OSW7 (Outer spore wall protein 7) in Saccharomyces cerevisiae [P43611]

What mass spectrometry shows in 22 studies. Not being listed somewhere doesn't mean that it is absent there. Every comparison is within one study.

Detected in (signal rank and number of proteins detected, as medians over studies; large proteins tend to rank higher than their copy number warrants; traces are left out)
* cultured cells; #2300 of 3800 (16 studies, middle half 2000 to 2600)

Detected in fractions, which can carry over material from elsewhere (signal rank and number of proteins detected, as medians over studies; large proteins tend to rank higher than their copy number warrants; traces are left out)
* cultured cells, ER membranes, Elo3 immunoisolation; #270 of 2100 (1 study)
* cultured cells, ER membranes, Rtn1 immunoisolation; #260 of 1600 (1 study)
* cultured cells, carbonate-washed membranes; #600 of 2900 (1 study)
* cultured cells, vacuolar membrane; #660 of 2600 (1 study)
* cultured cells, 6,000 g pellet; #990 of 4000 (1 study)

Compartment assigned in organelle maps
* endoplasmic reticulum; yeast cells

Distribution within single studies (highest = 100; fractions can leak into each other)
* fractions of cultured cells: ER membranes, Rtn1 immunoisolation 100, carbonate-washed membranes 27, crude membranes 10, whole 5
* fractions of cultured cells: 6,000 g pellet 100, 3,000 g pellet 58, 1,000 g pellet 40, 12,000 g pellet 23

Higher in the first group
* wild-type Saccharomyces cerevisiae cells grown in SCD medium | tunicamycin (4 h) vs untreated | 2.4-fold (n=4)
* whole-cell extracts of Saccharomyces cerevisiae cells sorted by replicative age | replicatively aged vs young cells, both under caloric restriction | 35-fold (n=3)
* whole-cell homogenate of Saccharomyces cerevisiae (strain SSY122) cells grown in SCD medium | 2 ug/ml tunicamycin (3 h) vs untreated | 2.2-fold (n=3)

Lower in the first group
* clarified lysate of Saccharomyces cerevisiae BY4742 cells from log-phase culture | desiccated and rehydrated soluble fraction vs total lysate | quantified only in total lysate (n=3)
* mitochondria isolated from Saccharomyces cerevisiae YPH499 cells | 37 °C vs 23 °C in wild type | 1.5-fold (n=4)

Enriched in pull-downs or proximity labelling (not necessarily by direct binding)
* anti-HA pull-downs from Saccharomyces cerevisiae cell lysates | HA-PUB1 mutant N pull-down vs background control pull-down | 2.2-fold (n=5)
* streptavidin pull-downs from Saccharomyces cerevisiae cells | Tpk2-TurboID pull-down vs wild type without TurboID | quantified only in Tpk2-TurboID (n=2)

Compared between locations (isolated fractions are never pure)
* Saccharomyces cerevisiae cells expressing Elo3 bait grown in SCD complete medium | Elo3-isolated ER membranes vs whole cell lysate | 17-fold higher (n=3)
* Saccharomyces cerevisiae cells expressing Rtn1 bait grown in SCD complete medium | Rtn1-isolated ER membranes vs whole cell lysate | 12-fold higher (n=3)